**Mycobacterium tuberculosis PPE18 PPE family protein PPE18**

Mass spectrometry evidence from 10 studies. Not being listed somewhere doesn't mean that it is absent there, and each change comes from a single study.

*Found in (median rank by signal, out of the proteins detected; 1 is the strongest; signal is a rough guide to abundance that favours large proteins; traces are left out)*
- cultured cells: rank 840 of 2100 (9 studies, middle half 570 to 910)

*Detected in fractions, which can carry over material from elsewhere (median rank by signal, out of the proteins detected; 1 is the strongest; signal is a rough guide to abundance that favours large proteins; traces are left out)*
- cultured cells, culture medium: rank 11 of 730 (1 study)

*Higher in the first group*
- corramycin (0.125x MIC, 5 d) vs DMSO [Mycobacterium tuberculosis H37Ra cells grown in 7H9 medium with OADC]: 2.3x (n=4)

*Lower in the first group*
- acid stress pH 4.5 vs pH 6.5 [culture filtrate of Mycobacterium tuberculosis clinical isolate S169 cultures]: 2.1x (n=3)
- streptomycin and telaprevir vs streptomycin alone [cell pellets of Mycobacterium tuberculosis cultures]: 1.6x (n=3)